== ALDH3A2 Aldehyde dehydrogenase, Chlorocebus sabaeus [A0A0D9R678] ==

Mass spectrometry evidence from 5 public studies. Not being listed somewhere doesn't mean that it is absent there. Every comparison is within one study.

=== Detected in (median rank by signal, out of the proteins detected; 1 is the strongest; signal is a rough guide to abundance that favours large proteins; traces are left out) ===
- Vero E6 cells (Chlorocebus sabaeus with Severe acute respiratory syndrome coronavirus 2)  #850 of 4400 (3 studies, 650 to 1000)
- COS-7 cells  #1300 of 7900 (1 study)
- Vero E6 cells  #1700 of 5100 (2 studies, 660 to 2800)